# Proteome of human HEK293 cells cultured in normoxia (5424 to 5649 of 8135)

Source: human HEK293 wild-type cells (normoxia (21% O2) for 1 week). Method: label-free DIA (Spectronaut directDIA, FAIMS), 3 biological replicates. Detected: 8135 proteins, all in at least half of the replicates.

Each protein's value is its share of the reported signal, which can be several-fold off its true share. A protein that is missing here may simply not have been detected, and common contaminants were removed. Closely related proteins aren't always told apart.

5424. SAP30 (Histone deacetylase complex subunit SAP30)  8.5 ppm
5425. BAG5 (BAG family molecular chaperone regulator 5)  8.5 ppm
5426. CORO2A (Coronin-2A)  8.5 ppm
5427. ZDHHC17 (Palmitoyltransferase ZDHHC17)  8.5 ppm
5428. CXXC1 (CXXC-type zinc finger protein 1)  8.5 ppm
5429. MAFG (Transcription factor MafG)  8.5 ppm
5430. HSPG2 (Basement membrane-specific heparan sulfate proteoglycan core protein)  8.5 ppm
5431. RPLP1 (Large ribosomal subunit protein P1)  8.5 ppm
5432. RNF7 (RING-box protein 2)  8.5 ppm
5433. CEP76 (Centrosomal protein of 76 kDa)  8.5 ppm
5434. SLC39A6 (Zinc transporter ZIP6)  8.4 ppm
5435. RPL26L1 (Ribosomal protein uL24-like)  8.4 ppm
5436. PUSL1 (tRNA pseudouridine synthase-like 1)  8.4 ppm
5437. SH3KBP1 (SH3 domain-containing kinase-binding protein 1)  8.4 ppm
5438. EGR1 (Early growth response protein 1)  8.4 ppm
5439. PDCD2 (Programmed cell death protein 2)  8.4 ppm
5440. IRAK1 (Interleukin-1 receptor-associated kinase 1)  8.4 ppm
5441. PGAP4 (GPI-N-acetylgalactosamine transferase PGAP4)  8.4 ppm
5442. USP6NL (USP6 N-terminal-like protein)  8.4 ppm
5443. SACS (Sacsin)  8.4 ppm
5444. ORC6 (Origin recognition complex subunit 6)  8.4 ppm
5445. RBSN (Rabenosyn-5)  8.4 ppm
5446. MINK1 (Misshapen-like kinase 1)  8.4 ppm
5447. TCF7L2 (Transcription factor 7-like 2)  8.4 ppm
5448. KAT6A (Histone acetyltransferase KAT6A)  8.4 ppm
5449. HACE1 (E3 ubiquitin-protein ligase HACE1)  8.4 ppm
5450. SMIM13 (Small integral membrane protein 13)  8.4 ppm
5451. TMEM132A (Transmembrane protein 132A)  8.4 ppm
5452. ZBTB21 (Zinc finger and BTB domain-containing protein 21)  8.4 ppm
5453. HMMR (Hyaluronan mediated motility receptor)  8.4 ppm
5454. FBXO7 (F-box only protein 7)  8.4 ppm
5455. DHPS (Deoxyhypusine synthase)  8.4 ppm
5456. SIKE1 (Suppressor of IKBKE 1)  8.4 ppm
5457. ZIC2 (Zinc finger protein ZIC 2)  8.4 ppm
5458. ETFRF1 (Electron transfer flavoprotein regulatory factor 1)  8.3 ppm
5459. TIMM22 (Mitochondrial import inner membrane translocase subunit Tim22)  8.3 ppm
5460. RB1 (Retinoblastoma-associated protein)  8.3 ppm
5461. REV3L (DNA polymerase zeta catalytic subunit)  8.3 ppm
5462. ESPL1 (Separin)  8.3 ppm
5463. PRPF18 (Pre-mRNA-splicing factor 18)  8.3 ppm
5464. TMEM168 (Transmembrane protein 168)  8.3 ppm
5465. FBXO11 (F-box only protein 11)  8.3 ppm
5466. NCAPH2 (Condensin-2 complex subunit H2)  8.3 ppm
5467. IQSEC1 (IQ motif and SEC7 domain-containing protein 1)  8.3 ppm
5468. NTN1 (Netrin-1)  8.3 ppm
5469. INO80 (Chromatin-remodeling ATPase INO80)  8.3 ppm
5470. GPN3 (GPN-loop GTPase 3)  8.3 ppm
5471. MYO9A (Unconventional myosin-IXa)  8.2 ppm
5472. OSBPL2 (Oxysterol-binding protein-related protein 2)  8.2 ppm
5473. ZNF385A (Zinc finger protein 385A)  8.2 ppm
5474. AKAP10 (A-kinase anchor protein 10, mitochondrial)  8.2 ppm
5475. TRIT1 (tRNA dimethylallyltransferase)  8.2 ppm
5476. HOXA5 (Homeobox protein Hox-A5)  8.2 ppm
5477. DONSON (Protein downstream neighbor of Son)  8.2 ppm
5478. CNOT8 (CCR4-NOT transcription complex subunit 8)  8.2 ppm
5479. PIR (Pirin)  8.2 ppm
5480. SMG1 (Serine/threonine-protein kinase SMG1)  8.2 ppm
5481. NHLRC3 (NHL repeat-containing protein 3)  8.2 ppm
5482. DCP1B (mRNA-decapping enzyme 1B)  8.2 ppm
5483. HSPA6 (Heat shock 70 kDa protein 6)  8.2 ppm
5484. MRM2 (rRNA methyltransferase 2, mitochondrial)  8.2 ppm
5485. MAP2K7 (Dual specificity mitogen-activated protein kinase kinase 7)  8.2 ppm
5486. GPN1 (GPN-loop GTPase 1)  8.2 ppm
5487. DAPK3 (Death-associated protein kinase 3)  8.2 ppm
5488. BCL2L1 (Bcl-2-like protein 1)  8.1 ppm
5489. ADAM15 (Disintegrin and metalloproteinase domain-containing protein 15)  8.1 ppm
5490. DCLK1 (Serine/threonine-protein kinase DCLK1)  8.1 ppm
5491. ALKBH4 (Alpha-ketoglutarate-dependent dioxygenase alkB homolog 4)  8.1 ppm
5492. PDCD7 (Programmed cell death protein 7)  8.1 ppm
5493. MSTO1 (Protein misato homolog 1)  8.1 ppm
5494. NFKB2 (Nuclear factor NF-kappa-B p100 subunit)  8.1 ppm
5495. TGFBR1 (TGF-beta receptor type-1)  8.1 ppm
5496. AFG1L (AFG1-like ATPase)  8.1 ppm
5497. TNRC6A (Trinucleotide repeat-containing gene 6A protein)  8.1 ppm
5498. CHPF (Chondroitin sulfate synthase 2)  8.1 ppm
5499. ZNF263 (Zinc finger protein 263)  8.1 ppm
5500. TRIM56 (E3 ubiquitin-protein ligase TRIM56)  8.1 ppm
5501. ELAPOR2 (Endosome/lysosome-associated apoptosis and autophagy regulator family member 2)  8.1 ppm
5502. PIP4P2 (Type 2 phosphatidylinositol 4,5-bisphosphate 4-phosphatase)  8.1 ppm
5503. PEDS1 (Plasmanylethanolamine desaturase 1)  8.1 ppm
5504. SPPL2B (Signal peptide peptidase-like 2B)  8.1 ppm
5505. EFNB2 (Ephrin-B2)  8.1 ppm
5506. KATNB1 (Katanin p80 WD40 repeat-containing subunit B1)  8.1 ppm
5507. ADNP2 (Activity-dependent neuroprotector homeobox protein 2)  8.1 ppm
5508. PLCD3 (1-phosphatidylinositol 4,5-bisphosphate phosphodiesterase delta-3)  8.1 ppm
5509. CAMSAP1 (Calmodulin-regulated spectrin-associated protein 1)  8.1 ppm
5510. TCEAL4 (Transcription elongation factor A protein-like 4)  8.1 ppm
5511. RBM33 (RNA-binding protein 33)  8.1 ppm
5512. TXNDC15 (Thioredoxin domain-containing protein 15)  8.1 ppm
5513. PIK3R2 (Phosphatidylinositol 3-kinase regulatory subunit beta)  8.1 ppm
5514. FRAS1 (Extracellular matrix organizing protein FRAS1)  8 ppm
5515. RNF170 (E3 ubiquitin-protein ligase RNF170)  8 ppm
5516. BSDC1 (BSD domain-containing protein 1)  8 ppm
5517. DFFB (DNA fragmentation factor subunit beta)  8 ppm
5518. BNIP2 (BCL2/adenovirus E1B 19 kDa protein-interacting protein 2)  8 ppm
5519. ATPSCKMT (ATP synthase subunit C lysine N-methyltransferase)  8 ppm
5520. AGAP1 (Arf-GAP with GTPase, ANK repeat and PH domain-containing protein 1)  8 ppm
5521. CEP350 (Centrosome-associated protein 350)  8 ppm
5522. MTMR9 (Myotubularin-related protein 9)  8 ppm
5523. SMPD1 (Sphingomyelin phosphodiesterase)  8 ppm
5524. WDR47 (WD repeat-containing protein 47)  8 ppm
5525. CERK (Ceramide kinase)  8 ppm
5526. ZNF771 (Zinc finger protein 771)  8 ppm
5527. TDP1 (Tyrosyl-DNA phosphodiesterase 1)  8 ppm
5528. PRKAG2 (5'-AMP-activated protein kinase subunit gamma-2)  8 ppm
5529. HAUS3 (HAUS augmin-like complex subunit 3)  8 ppm
5530. MAPK13 (Mitogen-activated protein kinase 13)  8 ppm
5531. UQCC4 (Ubiquinol-cytochrome c reductase complex assembly factor 4)  8 ppm
5532. PLPP2 (Phospholipid phosphatase 2)  8 ppm
5533. RABL2A/RABL2B (Rab-like protein 2A)  8 ppm
5534. RMND5A (E3 ubiquitin-protein transferase RMND5A)  8 ppm
5535. KIF1C (Kinesin-like protein KIF1C)  8 ppm
5536. SMAP (Small acidic protein)  8 ppm
5537. CDK19 (Cyclin-dependent kinase 19)  8 ppm
5538. COA5 (Cytochrome c oxidase assembly factor 5)  7.9 ppm
5539. KEAP1 (Kelch-like ECH-associated protein 1)  7.9 ppm
5540. PEX10 (Peroxisome biogenesis factor 10)  7.9 ppm
5541. B4GALT1 (Beta-1,4-galactosyltransferase 1)  7.9 ppm
5542. TRIM3 (Tripartite motif-containing protein 3)  7.9 ppm
5543. CEP41 (Centrosomal protein of 41 kDa)  7.9 ppm
5544. GNG4 (Guanine nucleotide-binding protein G(I)/G(S)/G(O) subunit gamma-4)  7.9 ppm
5545. CABLES1 (CDK5 and ABL1 enzyme substrate 1)  7.9 ppm
5546. PPFIA3 (Liprin-alpha-3)  7.9 ppm
5547. TCEAL3 (Transcription elongation factor A protein-like 3)  7.9 ppm
5548. TIPIN (TIMELESS-interacting protein)  7.9 ppm
5549. TTC9C (Tetratricopeptide repeat protein 9C)  7.9 ppm
5550. DOP1B (Protein DOP1B)  7.9 ppm
5551. ATM (Serine-protein kinase ATM)  7.9 ppm
5552. NCBP2AS2 (Protein NCBP2AS2)  7.9 ppm
5553. ZBTB2 (Zinc finger and BTB domain-containing protein 2)  7.9 ppm
5554. YJU2 (Splicing factor YJU2)  7.9 ppm
5555. GSE1 (Genetic suppressor element 1)  7.9 ppm
5556. CCDC88A (Girdin)  7.9 ppm
5557. MAPK7 (Mitogen-activated protein kinase 7)  7.9 ppm
5558. ZZEF1 (Zinc finger ZZ-type and EF-hand domain-containing protein 1)  7.9 ppm
5559. APC (Adenomatous polyposis coli protein)  7.9 ppm
5560. TMEM68 (DGAT1/2-independent enzyme synthesizing storage lipids)  7.9 ppm
5561. MT-CO3 (Cytochrome c oxidase subunit 3)  7.9 ppm
5562. MSL3 (MSL complex subunit 3)  7.9 ppm
5563. ZNF609 (Zinc finger protein 609)  7.9 ppm
5564. MCRS1 (Microspherule protein 1)  7.9 ppm
5565. HOXC13 (Homeobox protein Hox-C13)  7.9 ppm
5566. NUSAP1 (Nucleolar and spindle-associated protein 1)  7.9 ppm
5567. KDM5B (Lysine-specific demethylase 5B)  7.9 ppm
5568. LATS1 (Serine/threonine-protein kinase LATS1)  7.9 ppm
5569. KATNAL1 (Katanin p60 ATPase-containing subunit A-like 1)  7.9 ppm
5570. GON7 (EKC/KEOPS complex subunit GON7)  7.9 ppm
5571. IGFBP7 (Insulin-like growth factor-binding protein 7)  7.9 ppm
5572. DEF8 (Differentially expressed in FDCP 8 homolog)  7.9 ppm
5573. NUB1 (NEDD8 ultimate buster 1)  7.9 ppm
5574. ANKRD54 (Ankyrin repeat domain-containing protein 54)  7.9 ppm
5575. STBD1 (Starch-binding domain-containing protein 1)  7.9 ppm
5576. SNX13 (Sorting nexin-13)  7.9 ppm
5577. MTIF3 (Translation initiation factor IF-3, mitochondrial)  7.9 ppm
5578. SLC5A6 (Sodium-dependent multivitamin transporter)  7.8 ppm
5579. MTMR12 (Myotubularin-related protein 12)  7.8 ppm
5580. MED25 (Mediator of RNA polymerase II transcription subunit 25)  7.8 ppm
5581. LRFN1 (Leucine-rich repeat and fibronectin type III domain-containing protein 1)  7.8 ppm
5582. TSC1 (Hamartin)  7.8 ppm
5583. TAB2 (TGF-beta-activated kinase 1 and MAP3K7-binding protein 2)  7.8 ppm
5584. NOL12 (Nucleolar protein 12)  7.8 ppm
5585. ATG3 (Ubiquitin-like-conjugating enzyme ATG3)  7.8 ppm
5586. TCP11L1 (T-complex protein 11-like protein 1)  7.8 ppm
5587. ZGPAT (Zinc finger CCCH-type with G patch domain-containing protein)  7.8 ppm
5588. WDR89 (WD repeat-containing protein 89)  7.8 ppm
5589. GCH1 (GTP cyclohydrolase 1)  7.8 ppm
5590. PIKFYVE (1-phosphatidylinositol 3-phosphate 5-kinase)  7.8 ppm
5591. NT5C (5'(3')-deoxyribonucleotidase, cytosolic type)  7.8 ppm
5592. PHLDB2 (Pleckstrin homology-like domain family B member 2)  7.8 ppm
5593. TMEM94 (Transmembrane protein 94)  7.8 ppm
5594. FBLIM1 (Filamin-binding LIM protein 1)  7.8 ppm
5595. ATG101 (Autophagy-related protein 101)  7.8 ppm
5596. PKD2 (Polycystin-2)  7.8 ppm
5597. STXBP4 (Syntaxin-binding protein 4)  7.8 ppm
5598. DNAJB4 (DnaJ homolog subfamily B member 4)  7.8 ppm
5599. RAB27B (Ras-related protein Rab-27B)  7.8 ppm
5600. CARD19 (Caspase recruitment domain-containing protein 19)  7.8 ppm
5601. TSC22D2 (TSC22 domain family protein 2)  7.8 ppm
5602. CTRB1/CTRB2 (Chymotrypsinogen B)  7.8 ppm
5603. TAFAZZIN (Tafazzin)  7.8 ppm
5604. PHF1 (PHD finger protein 1)  7.8 ppm
5605. FAM171A1 (Protein FAM171A1)  7.8 ppm
5606. CHTF18 (Chromosome transmission fidelity protein 18 homolog)  7.8 ppm
5607. CDK5RAP2 (CDK5 regulatory subunit-associated protein 2)  7.8 ppm
5608. UNC13B (Protein unc-13 homolog B)  7.8 ppm
5609. MYOF (Myoferlin)  7.8 ppm
5610. ARHGAP29 (Rho GTPase-activating protein 29)  7.7 ppm
5611. FBXL18 (F-box/LRR-repeat protein 18)  7.7 ppm
5612. TMEM87A (Transmembrane protein 87A)  7.7 ppm
5613. CDH7 (Cadherin-7)  7.7 ppm
5614. CPQ (Carboxypeptidase Q)  7.7 ppm
5615. SALL2 (Sal-like protein 2)  7.7 ppm
5616. CDC25C (M-phase inducer phosphatase 3)  7.7 ppm
5617. TAF3 (Transcription initiation factor TFIID subunit 3)  7.7 ppm
5618. RSBN1 (Lysine-specific demethylase 9)  7.7 ppm
5619. ANAPC10 (Anaphase-promoting complex subunit 10)  7.7 ppm
5620. TAOK3 (Serine/threonine-protein kinase TAO3)  7.7 ppm
5621. ZNF644 (Zinc finger protein 644)  7.7 ppm
5622. ATP13A2 (Polyamine-transporting ATPase 13A2)  7.7 ppm
5623. MTMR6 (Phosphatidylinositol-3,5-bisphosphate 3-phosphatase MTMR6)  7.7 ppm
5624. RNF123 (E3 ubiquitin-protein ligase RNF123)  7.7 ppm
5625. HID1 (Protein HID1)  7.7 ppm
5626. PRR11 (Proline-rich protein 11)  7.7 ppm
5627. EFNB3 (Ephrin-B3)  7.7 ppm
5628. ADA (Adenosine deaminase)  7.7 ppm
5629. GOLGA1 (Golgin subfamily A member 1)  7.7 ppm
5630. AGPAT4 (1-acyl-sn-glycerol-3-phosphate acyltransferase delta)  7.7 ppm
5631. RNPC3 (RNA-binding region-containing protein 3)  7.7 ppm
5632. TRIM27 (Zinc finger protein RFP)  7.7 ppm
5633. SPINDOC (Spindlin interactor and repressor of chromatin-binding protein)  7.7 ppm
5634. LAMA4 (Laminin subunit alpha-4)  7.7 ppm
5635. LRRFIP2 (Leucine-rich repeat flightless-interacting protein 2)  7.7 ppm
5636. TMEM135 (Transmembrane protein 135)  7.6 ppm
5637. SBNO1 (Protein strawberry notch homolog 1)  7.6 ppm
5638. HEATR6 (HEAT repeat-containing protein 6)  7.6 ppm
5639. ANOS1 (Anosmin-1)  7.6 ppm
5640. ITFG1 (T-cell immunomodulatory protein)  7.6 ppm
5641. PAAT (ATPase PAAT)  7.6 ppm
5642. C7orf25 (UPF0415 protein C7orf25)  7.6 ppm
5643. NFKB1 (Nuclear factor NF-kappa-B p105 subunit)  7.6 ppm
5644. DYRK1A (Dual specificity tyrosine-phosphorylation-regulated kinase 1A)  7.6 ppm
5645. SLC38A7 (Sodium-coupled neutral amino acid transporter 7)  7.6 ppm
5646. METTL15 (12S rRNA N(4)-cytidine methyltransferase METTL15)  7.6 ppm
5647. VANGL2 (Vang-like protein 2)  7.6 ppm
5648. MOCS2 (Molybdopterin synthase catalytic subunit)  7.6 ppm
5649. SHROOM2 (Protein Shroom2)  7.6 ppm